BT_2074 (Acetohydroxy-acid isomeroreductase) in Bacteroides thetaiotaomicron

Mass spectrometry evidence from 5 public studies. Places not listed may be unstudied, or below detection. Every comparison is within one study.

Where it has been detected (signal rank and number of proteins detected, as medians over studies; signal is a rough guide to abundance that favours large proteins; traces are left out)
  cultured cells (Bacteroides thetaiotaomicron with Agathobacter rectalis)	#140 of 2000 (1 study)
  cultured cells	#250 of 1900 (4 studies, 92 to 300)

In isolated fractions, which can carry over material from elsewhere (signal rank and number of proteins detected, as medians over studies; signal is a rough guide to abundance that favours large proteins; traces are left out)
  cultured cells, membranes	#360 of 3200 (1 study)

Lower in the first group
  Bacteroides thetaiotaomicron VPI-5482 cultures in minimal medium; egg-white protein vs glucose as sole carbon source: 1.6-fold (n=3)
  Bacteroides thetaiotaomicron VPI-5482 cultures in minimal medium; mucin vs glucose as sole carbon source: 1.9-fold (n=3)
  Bacteroides thetaiotaomicron VPI-5482 cultures in minimal medium; soy protein vs glucose as sole carbon source: 1.5-fold (n=3)
  whole cells of Bacteroides thetaiotaomicron VPI-5482; rokA (glucokinase) deletion vs wild type: 2-fold (n=5)
  whole cells of Bacteroides thetaiotaomicron VPI-5482; rokA deletion in ppGpp0 background vs ppGpp0 alone: 2.6-fold (n=6)